# ZMO0911 – Polysaccharide export protein in Zymomonas mobilis

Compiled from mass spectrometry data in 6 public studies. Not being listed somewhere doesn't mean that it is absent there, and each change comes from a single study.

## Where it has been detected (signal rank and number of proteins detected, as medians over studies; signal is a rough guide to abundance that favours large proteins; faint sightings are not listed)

- cultured cells [no. 370 of 1500 (6 studies, 160 to 520)]

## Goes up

- cellobiose-adapted growth vs glucose growth [extracellular fraction (culture supernatant) of Zymomonas mobilis ZM4 expressing Caulobacter crescentus glycosyl hydrolase GH3]: 1.7x (n=3)

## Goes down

- 0.15 M isobutanol vs untreated minimal medium [Zymomonas mobilis ZM4 cultures grown anaerobically]: 2.2x (n=4)